AT-hook motif nuclear-localized protein (Os04g0589900) in Oryza sativa

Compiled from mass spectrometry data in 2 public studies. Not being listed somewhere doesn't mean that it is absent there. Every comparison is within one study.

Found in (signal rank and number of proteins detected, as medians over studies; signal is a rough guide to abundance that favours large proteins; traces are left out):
  shoot (Oryza sativa with Rhizoctonia solani)	no. 2000 of 4300 (1 study)
  shoot	no. 2300 of 4300 (1 study)
  leaf	no. 3700 of 6200 (1 study)